Title: 3-(3-Hydroxyphenyl)propanoic acid

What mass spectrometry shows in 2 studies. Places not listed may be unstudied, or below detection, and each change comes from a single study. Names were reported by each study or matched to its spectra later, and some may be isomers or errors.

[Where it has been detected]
feces (Homo sapiens) | 1 study
feces (microbial community with Homo sapiens) | 1 study

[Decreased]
colorectal adenoma vs healthy controls [human feces]: 5.4x (n=30)
colorectal cancer vs healthy controls [human feces]: 3.6x (n=30)